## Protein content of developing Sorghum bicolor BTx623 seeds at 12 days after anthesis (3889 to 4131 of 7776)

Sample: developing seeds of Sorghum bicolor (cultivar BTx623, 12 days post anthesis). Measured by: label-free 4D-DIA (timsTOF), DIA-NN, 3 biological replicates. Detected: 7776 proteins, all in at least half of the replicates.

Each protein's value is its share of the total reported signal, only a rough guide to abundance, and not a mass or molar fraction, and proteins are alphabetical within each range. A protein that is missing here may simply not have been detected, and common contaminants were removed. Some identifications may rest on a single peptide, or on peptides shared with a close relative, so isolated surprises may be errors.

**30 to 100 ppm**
* Sb2276s002020 – FAS1 domain-containing protein [C6JSR9]
* SORBI_3001G007500 – Exosome complex exonuclease RRP46 homolog [C5WS01]
* SORBI_3001G017000 – 30S ribosomal protein S6 alpha, chloroplastic [C5WT08]
* SORBI_3001G031200 – Methyltransferase small domain-containing protein [C5WUY3]
* SORBI_3001G070700 – Hexosyltransferase [C5WZ33]
* SORBI_3001G080700 – Casein kinase II subunit alpha [C5X044]
* SORBI_3001G107300 – WDR5-like beta-propeller domain-containing protein [C5WM28]
* SORBI_3001G123201 – Uncharacterized protein [C5WNT0]
* SORBI_3001G157300 – Uncharacterized protein [C5WR85]
* SORBI_3001G168400 – non-specific serine/threonine protein kinase [C5WT44]
* SORBI_3001G193100 – PH domain-containing protein [A0A1Z5S6S5]
* SORBI_3001G194900 – Electron transfer flavoprotein-ubiquinone oxidoreductase [A0A1B6QJW4]
* SORBI_3001G195100 – Cytochrome P450 [C5WVE8]
* SORBI_3001G226100 – Large ribosomal subunit protein uL11m [A0A1B6QKE3]
* SORBI_3001G244600 – NAB domain-containing protein [C5X1H8]
* SORBI_3001G266400 – DUF7792 domain-containing protein [C5WP23]
* SORBI_3001G285300 – NERD domain-containing protein [C5WQQ0]
* SORBI_3001G365800 – Glutathione peroxidase [A0A1B6QN31]
* SORBI_3001G404900 – E1 ubiquitin-activating enzyme [A0A1Z5SA05]
* SORBI_3001G445000 – Uncharacterized protein [C5WRP0]
* SORBI_3001G457800 – RNA helicase [A0A1B6QPN7]
* SORBI_3001G469933 – Small ribosomal subunit protein uS10c [A0A1Z5SB71]
* SORBI_3001G484200 – Guanine nucleotide-binding protein alpha subunit [A0A1Z5SBK5]
* SORBI_3001G499500 – HTH La-type RNA-binding domain-containing protein [A0A1B6QQE9]
* SORBI_3001G522500 – BZIP domain-containing protein [A0A1B6QQT3]
* SORBI_3001G531400 – Riboflavin biosynthesis protein PYRD, chloroplastic [C5X102]
* SORBI_3002G003000 – DDRGK domain-containing protein 1 [C5X742]
* SORBI_3002G009300 – Urease [C5X799]
* SORBI_3002G041533 – Alpha/beta hydrolase fold-3 domain-containing protein [A0A1W0W261]
* SORBI_3002G073200 – Uncharacterized protein [C5XCQ0]
* SORBI_3002G082000 – Nitrile-specifier protein 5 [A0A1B6Q9X2]
* SORBI_3002G109600 – Protein TIC 22-like, chloroplastic [C5X3P1]
* SORBI_3002G244600 – Ubiquitin-like domain-containing protein [A0A1B6QDB4]
* SORBI_3002G268700 – Hydroxymethylglutaryl-CoA synthase [A0A1B6QDN8]
* SORBI_3002G276900 – TFIIB-type domain-containing protein [C5X694]
* SORBI_3002G296900 – MOSC domain-containing protein [A0A1B6QE38]
* SORBI_3002G299700 – GRIP domain-containing protein [A0A1B6QE55]
* SORBI_3002G324100 – Xyloglucan endotransglucosylase/hydrolase [A0A1B6QEM0]
* SORBI_3002G361500 – Uncharacterized protein [C5XD60]
* SORBI_3002G428100 – Tim44-like domain-containing protein [C5X6E8]
* SORBI_3002G430000 – V-SNARE coiled-coil homology domain-containing protein [A0A1B6QGI6]
* SORBI_3003G015000 – Uncharacterized protein [C5XKE2]
* SORBI_3003G027200 – Phytocyanin domain-containing protein [C5XL87]
* SORBI_3003G043100 – Ribosome biogenesis regulatory protein [C5XMQ1]
* SORBI_3003G074400 – Glucose-induced degradation protein 4 homolog [C5XQ25]
* SORBI_3003G083300 – aldehyde oxygenase (deformylating) [C5XQT4]
* SORBI_3003G132100 – magnesium-protoporphyrin IX monomethyl ester (oxidative) cyclase [C5XHA9]
* SORBI_3003G189600 – Zinc protease PQQL-like [A0A1B6Q489]
* SORBI_3003G217632 – DUF642 domain-containing protein [A0A1W0VYG9]
* SORBI_3003G228000 – Cytochrome P450 [C5XEE3]
* SORBI_3003G234400 – Carbonic anhydrase [A0A1B6Q4Y1]
* SORBI_3003G264600 – Glutathione S-transferase [C5XHF7]
* SORBI_3003G298200 – Enoyl reductase (ER) domain-containing protein [A0A1B6Q635]
* SORBI_3003G367300 – Actin-1 [C5XQM4]
* SORBI_3003G389000 – Beta-glucosidase [C5XFD2]
* SORBI_3003G396200 – Beta-Casp domain-containing protein [A0A1B6Q7R3]
* SORBI_3003G419500 – Peptidase A1 domain-containing protein [C5XHP9]
* SORBI_3003G431100 – Glycosyltransferase 61 catalytic domain-containing protein [C5XII5]
* SORBI_3003G440600 – Uncharacterized protein [A0A1W0W1H3]
* SORBI_3004G058500 – ALA-interacting subunit [C5XW62]
* SORBI_3004G076000 – Glutaredoxin-dependent peroxiredoxin [C5XXD7]
* SORBI_3004G119200 – Splicing factor subunit [C5XZL2]
* SORBI_3004G126000 – NADPH:adrenodoxin oxidoreductase, mitochondrial [C5Y021]
* SORBI_3004G153600 – Exocyst subunit Exo70 family protein [C5XSK0]
* SORBI_3004G161600 – Histone-binding protein RBBP4 N-terminal domain-containing protein [C5XTB5]
* SORBI_3004G164800 – Poly [ADP-ribose] polymerase [A0A194YQ61]
* SORBI_3004G165700 – Iron-sulfur cluster biosynthesis family protein [A0A1Z5RMZ4]
* SORBI_3004G171600 – BHLH domain-containing protein [A0A1Z5RMY2]
* SORBI_3004G172600 – Uncharacterized protein [A0A194YRB2]
* SORBI_3004G212100 – PROP1-like PPR domain-containing protein [C5XXB5]
* SORBI_3005G029100 – PP2A regulatory subunit TAP46 [C5Y466]
* SORBI_3005G040900 – RING-type E3 ubiquitin transferase [C5Y508]
* SORBI_3005G074600 – Bifunctional inhibitor/plant lipid transfer protein/seed storage helical domain-containing protein [A0A1B6PQR6]
* SORBI_3005G084100 – Protein kinase domain-containing protein [C5Y7Q9]
* SORBI_3005G084900 – PDZ domain-containing protein [A0A1Z5RHB8]
* SORBI_3005G157100 – THUMP domain-containing protein [C5Y4T0]
* SORBI_3005G174500 – Bifunctional inhibitor/plant lipid transfer protein/seed storage helical domain-containing protein [A0A1B6PT59]
* SORBI_3005G212000 – Bifunctional inhibitor/plant lipid transfer protein/seed storage helical domain-containing protein [C5Y7K4]
* SORBI_3006G010600 – Peptidyl-prolyl cis-trans isomerase [C5YBR7]
* SORBI_3006G018400 – protein-serine/threonine phosphatase [C5YC95]
* SORBI_3006G125700 – DUF4110 domain-containing protein [A0A1B6PLN4]
* SORBI_3006G167300 – Protein kinase G11A [C5YDE0]
* SORBI_3006G177300 – alpha-L-fucosidase [C5YDX7]
* SORBI_3006G178000 – Coiled-coil domain-containing protein [A0A1Z5REI1]
* SORBI_3006G198600 – U3 small nucleolar RNA-associated protein 13 C-terminal domain-containing protein [C5YF13]
* SORBI_3006G208200 – Galactokinase [C5YFK2]
* SORBI_3006G209850 – PHD-type domain-containing protein [A0A1Z5REV2]
* SORBI_3006G248900 – Ribosomal RNA processing protein [A0A1Z5RFF6]
* SORBI_3006G249400 – Glutamine synthetase [A0A1B6PNS7]
* SORBI_3006G259600 – S-methyl-5-thioribose kinase [A0A1B6PNY5]
* SORBI_3006G269400 – Rubisco accumulation factor 1 C-terminal domain-containing protein [C5YAK9]
* SORBI_3006G270500 – SGNH hydrolase-type esterase domain-containing protein [A0A1B6PP74]
* SORBI_3006G277300 – R3H domain-containing protein [C5YB21]
* SORBI_3007G042900 – BSD domain-containing protein [C5YGW1]
* SORBI_3007G170500 – O-methyltransferase domain-containing protein [C5YN84]
* SORBI_3007G191800 – TOG domain-containing protein [A0A1B6PIV1]
* SORBI_3007G208000 – Geranylgeranyl transferase type-2 subunit beta [C5YIP6]
* SORBI_3007G212400 – PsbP C-terminal domain-containing protein [A0A1Z5RB19]
* SORBI_3008G011000 – RED-like N-terminal domain-containing protein [C5YQ74]
* SORBI_3008G027700 – Uncharacterized protein [C5YR91]
* SORBI_3008G049200 – Abscisic stress ripening [A0A1B6PBD9]
* SORBI_3008G095000 – GRAM domain-containing protein [C5YNL9]
* SORBI_3008G145100 – GDP-Man:Man(3)GlcNAc(2)-PP-Dol alpha-1,2-mannosyltransferase [C5YQS9]
* SORBI_3008G162100 – Phosphoribosyl-AMP cyclohydrolase domain-containing protein [C5YRI4]
* SORBI_3009G003900 – Uncharacterized protein [C5YY07]
* SORBI_3009G005750 – Uncharacterized protein [A0A1Z5R1B6]
* SORBI_3009G052500 – DNA-directed RNA polymerase subunit [C5Z0L3]
* SORBI_3009G059500 – Sugar phosphate transporter domain-containing protein [C5Z119]
* SORBI_3009G081500 – Post-GPI attachment to proteins factor 3 [A0A1B6P7D2]
* SORBI_3009G111400 – Uncharacterized protein [A0A1Z5R398]
* SORBI_3009G148900 – Major facilitator superfamily (MFS) profile domain-containing protein [A0A1Z5R2R8]
* SORBI_3009G154900 – Uncharacterized protein [A0A1B6P8P7]
* SORBI_3009G239500 – CTP synthase [C5YW08]
* SORBI_3009G255300 – ATP-dependent Clp protease proteolytic subunit [C5YWZ8]
* SORBI_3010G007600 – Pectinesterase inhibitor domain-containing protein [A0A194YGN7]
* SORBI_3010G029900 – Leucine carboxyl methyltransferase 1 homolog [C5Z3S2]
* SORBI_3010G101500 – Elongin-C [C5Z7L0]
* SORBI_3010G110800 – Plantacyanin [C5Z8E7]
* SORBI_3010G123700 – Protein translocase subunit SecA [C5Z919]
* SORBI_3010G186600 – Uncharacterized protein [C5Z5P6]
* SORBI_3010G250000 – Large ribosomal subunit protein uL2m [C5Z8W0]

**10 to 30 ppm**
* 131L1.2 – Putative magnesium-protoporphyrin IX methyltransferase [Q5NKT1]
* CHL [A0A1B6PNB8]
* CPR – NADPH--cytochrome P450 reductase [C5YJG8]
* rps19 – Small ribosomal subunit protein uS19c [A1E9Q3]
* Sb0012s004900 – SEC1 family transport protein SLY1 [C6JRS7]
* SORBI_3001G012200 – 4-hydroxyphenylacetaldehyde oxime monooxygenase [C5WSW4]
* SORBI_3001G017200 – Translocation protein SEC62 [C5WT09]
* SORBI_3001G026800 – Pectate lyase superfamily protein domain-containing protein [A0A1Z5S426]
* SORBI_3001G029300 – anthranilate synthase [A0A1B6QH50]
* SORBI_3001G051500 – ATP-dependent RNA helicase [C5WX15]
* SORBI_3001G090300 – Helicase ATP-binding domain-containing protein [C5X152]
* SORBI_3001G103300 – Calcium-transporting ATPase [A0A1B6QIC1]
* SORBI_3001G144600 – PHP [C5WQC9]
* SORBI_3001G153300 – 5'-nucleotidase [C5WR46]
* SORBI_3001G196600 – Serine protease EDA2 [A0A1B6QJV2]
* SORBI_3001G199300 – Uncharacterized protein [C5WWA8]
* SORBI_3001G234200 – Actin-related protein 7 [C5X0D4]
* SORBI_3001G257700 – Small ribosomal subunit protein bS18c [C5WN57]
* SORBI_3001G280900 – DNA-repair protein Xrcc1 N-terminal domain-containing protein [C5WWI0]
* SORBI_3001G290700 – NADH dehydrogenase [ubiquinone] 1 alpha subcomplex assembly factor 3 [C5WRD5]
* SORBI_3001G291900 – Uncharacterized protein [C5WRE2]
* SORBI_3001G301200 – SEC7 domain-containing protein [C5WSF5]
* SORBI_3001G320000 – Subtilisin-like protease [C5WUK7]
* SORBI_3001G350900 – JmjC domain-containing protein [A0A1Z5S9I8]
* SORBI_3001G366800 – Alpha-N-acetylglucosaminidase [A0A1B6QN59]
* SORBI_3001G399100 – Uncharacterized protein [C5WMK4]
* SORBI_3001G421400 – Uncharacterized protein [C5WQ03]
* SORBI_3001G428800 – Vacuolar protein sorting-associated protein 9A [A0A1Z5SAD3]
* SORBI_3001G429400 – WIBG Mago-binding domain-containing protein [A0A1Z5SAD0]
* SORBI_3001G438600 – 4-hydroxy-tetrahydrodipicolinate reductase [C5WQZ8]
* SORBI_3001G451400 – Vacuolar protein 14 C-terminal Fig4-binding domain-containing protein [C5WSM8]
* SORBI_3001G493700 – USP domain-containing protein [A0A1Z5SB82]
* SORBI_3001G502200 – Proteasome subunit alpha type [A0A1Z5SBB8]
* SORBI_3001G524900 – Large ribosomal subunit protein uL5c [A0A1B6QQU9]
* SORBI_3002G070300 – Exocyst component Exo84 C-terminal domain-containing protein [C5XCL9]
* SORBI_3002G095000 – Knottin scorpion toxin-like domain-containing protein [C5X2P1]
* SORBI_3002G131900 – Uncharacterized protein [A0A1B6QAZ1]
* SORBI_3002G150800 – Uncharacterized protein [A0A1W0W452]
* SORBI_3002G228200 – Alpha/beta hydrolase fold-3 domain-containing protein [A0A1B6QCY7]
* SORBI_3002G261700 – Nucleotide exchange factor Fes1 domain-containing protein [C5X5C3]
* SORBI_3002G264200 – RRM domain-containing protein [C5X5E6]
* SORBI_3002G268100 – DEAD-box ATP-dependent RNA helicase 7 [C5X615]
* SORBI_3002G370100 – HMA domain-containing protein [A0A1B6QFI9]
* SORBI_3002G389500 – Uncharacterized protein [C5X3A6]
* SORBI_3002G407200 – Uncharacterized protein [C5X4U1]
* SORBI_3002G413500 – F-actin-capping protein subunit alpha [A0A1B6QG75]
* SORBI_3003G007300 – K Homology domain-containing protein [A0A1W0VVA7]
* SORBI_3003G018600 – Small nuclear ribonucleoprotein E [C5XL26]
* SORBI_3003G073000 – TFIIS N-terminal domain-containing protein [C5XQ13]
* SORBI_3003G082600 – EF-hand domain-containing protein [C5XQS6]
* SORBI_3003G108700 – RRM domain-containing protein [A0A1W0VWT0]
* SORBI_3003G113800 – non-specific serine/threonine protein kinase [C5XFS4]
* SORBI_3003G128400 – ATP-dependent Clp protease proteolytic subunit [C5XH66]
* SORBI_3003G205600 – Cell wall hydroxyproline-rich glycoprotein [C5XPK9]
* SORBI_3003G227200 – Mitochondrial import receptor subunit TOM7-1 [C5XED1]
* SORBI_3003G230600 – Factor of DNA methylation 1-5/IDN2 domain-containing protein [C5XEH0]
* SORBI_3003G237400 – ADP,ATP carrier protein [C5XF62]
* SORBI_3003G267800 – RanBD1 domain-containing protein [C5XHI5]
* SORBI_3003G295800 – Large ribosomal subunit protein uL13c [C5XK39]
* SORBI_3003G306300 – Isopentenyl phosphate kinase [A0A1W0VZQ0]
* SORBI_3003G348200 – Protein GPR107 [C5XP25]
* SORBI_3003G408300 – Uncharacterized protein [C5XGD5]
* SORBI_3003G415600 – Knottins-like domain-containing protein [A0A1B6Q813]
* SORBI_3003G418100 – Potassium transporter [C5XH54]
* SORBI_3003G419900 – Photosystem II reaction center Psb28 protein [C5XHQ4]
* SORBI_3004G018100 – Glutamate--tRNA ligase, chloroplastic/mitochondrial [C5XT03]
* SORBI_3004G020100 – Uncharacterized protein [C5XT22]
* SORBI_3004G065500 – Chorismate mutase [A0A1Z5RL71]
* SORBI_3004G114600 – Uncharacterized protein [A0A1Z5RLV3]
* SORBI_3004G200200 – ZZ-type domain-containing protein [C5XWG5]
* SORBI_3004G220400 – Phenylalanine ammonia-lyase [C5XXT9]
* SORBI_3004G236300 – shikimate kinase [A0A194YSF0]
* SORBI_3004G250600 – NHL repeat-containing protein [A0A194YRG4]
* SORBI_3004G302500 – Thylakoid lumenal protein TL20.3, chloroplastic [C5XS54]
* SORBI_3005G014700 – cysteine desulfurase [A0A1B6PPN4]
* SORBI_3005G070200 – Protein kinase domain-containing protein [A0A1Z5RI02]
* SORBI_3005G091600 – Uncharacterized protein [C5Y892]
* SORBI_3005G106200 – ApaG domain-containing protein [C5Y205]
* SORBI_3005G123200 – Uncharacterized protein [C5Y2P7]
* SORBI_3005G132200 – Chromophore lyase CRL, chloroplastic [A0A1Z5RIE5]
* SORBI_3005G183200 – 14-3-3 domain-containing protein [C5Y6A4]
* SORBI_3005G195800 – RRM domain-containing protein [A0A1B6PTJ4]
* SORBI_3006G003300 – UMP-CMP kinase [C5YBA1]
* SORBI_3006G005600 – Histidine kinase/HSP90-like ATPase domain-containing protein [C5YBL4]
* SORBI_3006G083300 – Probable ATP-dependent RNA helicase spindle-E [A0A1B6PKY5]
* SORBI_3006G126000 – 26S proteasome regulatory subunit RPN7 [A0A1B6PLN8]
* SORBI_3006G135900 – AAA+ ATPase domain-containing protein [A0A1B6PLU7]
* SORBI_3006G181000 – Uncharacterized protein [A0A1Z5RF01]
* SORBI_3006G216000 – MORF/ORRM1/DAG-like MORF domain-containing protein [C5YG24]
* SORBI_3006G242100 – Glycosyltransferases [C5Y942]
* SORBI_3007G005400 – Uncharacterized protein [C5YLG9]
* SORBI_3007G036700 – SWIRM domain-containing protein [C5YN37]
* SORBI_3007G050600 – CslF6 [C5YHD7]
* SORBI_3007G083000 – Histone deacetylase interacting domain-containing protein [C5YJ17]
* SORBI_3007G127100 – 2-oxoglutarate-dependent dioxygenase DAO [C5YKX0]
* SORBI_3007G145200 – DUF676 domain-containing protein [A0A1B6PI42]
* SORBI_3007G156300 – (+)-abscisic acid 8'-hydroxylase [C5YMA6]
* SORBI_3007G163100 – Mediator complex subunit 15 KIX domain-containing protein [A0A1Z5RAT2]
* SORBI_3007G194700 – Uridine kinase [A0A1Z5RAP9]
* SORBI_3007G205900 – UVR domain-containing protein [C5YIM9]
* SORBI_3008G049100 – Nucleolar protein 6 [C5YSB3]
* SORBI_3008G090900 – Uncharacterized protein [C5YNH0]
* SORBI_3008G137700 – Factor of DNA methylation 1-5/IDN2 domain-containing protein [A0A1B6PDR2]
* SORBI_3008G144800 – Serine hydroxymethyltransferase [C5YQS6]
* SORBI_3008G165100 – G-patch domain-containing protein [C5YRV0]
* SORBI_3009G017732 – GST N-terminal domain-containing protein [A0A1Z5R0E4]
* SORBI_3009G040500 – Ribosome biogenesis protein NOP53 [A0A1B6P6H2]
* SORBI_3009G053600 – Carboxypeptidase [C5Z0M0]
* SORBI_3009G077600 – alpha-1,2-Mannosidase [C5YUN6]
* SORBI_3009G144300 – 40S ribosomal protein S12 [C5YY90]
* SORBI_3009G168300 – DUF1618 domain-containing protein [C5YZD8]
* SORBI_3009G209300 – Starch synthase, chloroplastic/amyloplastic [C5YUG2]
* SORBI_3009G209900 – Uncharacterized protein [C5YUG6]
* SORBI_3009G217200 – DNA-directed RNA polymerase subunit [A0A1B6PAK0]
* SORBI_3009G226300 – Non-haem dioxygenase N-terminal domain-containing protein [A0A1B6PA77]
* SORBI_3009G228500 – Ribosomal protein L1 [A0A1B6P9Y0]
* SORBI_3010G019300 – Nudix hydrolase domain-containing protein [C5Z390]
* SORBI_3010G037200 – Jasmonate O-methyltransferase [A0A194YH47]
* SORBI_3010G044500 – Esterase [A0A194YIA9]
* SORBI_3010G082500 – Protein TIC 22, chloroplastic [C5Z6H4]
* SORBI_3010G103500 – Microtubule-associated protein 70-2 [C5Z7X6]
* SORBI_3010G237900 – RRM domain-containing protein [C5Z8C2]